Title: PA0314 (L-cysteine transporter of ABC system FliY), Pseudomonas aeruginosa

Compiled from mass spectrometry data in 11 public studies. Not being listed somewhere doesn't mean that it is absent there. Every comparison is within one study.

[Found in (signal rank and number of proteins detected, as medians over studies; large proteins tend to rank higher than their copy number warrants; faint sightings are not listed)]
  cultured cells — #610 of 3100 (8 studies, middle half 360 to 1200)
  cultured cells (Pseudomonas aeruginosa with Pseudomonas phage WCHPA-P1) — #800 of 3400 (1 study)
  cultured cells (Pseudomonas aeruginosa with Pseudomonas phage phiKZ) — #1500 of 3000 (2 studies, 1200 to 1700)
  intracellular in epithelial cells (Pseudomonas aeruginosa with Homo sapiens) — #2000 of 4200 (1 study)

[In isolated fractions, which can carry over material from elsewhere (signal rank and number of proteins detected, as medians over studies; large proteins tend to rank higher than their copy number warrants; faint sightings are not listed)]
  cultured cells, soluble fraction — #470 of 2200 (1 study)

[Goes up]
  Pseudomonas aeruginosa clinical isolate LESB58 grown in cation-adjusted Mueller-Hinton broth | hydrogen peroxide (2 h) vs untreated 2 h control | 1.5x (n=4)